== rpsA 30S ribosomal protein S1, Rhizobium favelukesii ==

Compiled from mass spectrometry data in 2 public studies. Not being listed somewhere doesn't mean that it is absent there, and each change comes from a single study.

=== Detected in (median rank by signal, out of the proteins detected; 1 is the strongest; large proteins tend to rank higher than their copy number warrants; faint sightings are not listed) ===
* cultured cells | no. 49 of 3300 (1 study)

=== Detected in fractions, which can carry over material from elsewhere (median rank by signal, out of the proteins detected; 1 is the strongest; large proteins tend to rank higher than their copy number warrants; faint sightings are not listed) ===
* cultured cells, cytosol | no. 13 of 1800 (1 study)
* cultured cells, membranes | no. 23 of 2800 (1 study)
* cultured cells, culture medium | no. 280 of 1000 (1 study)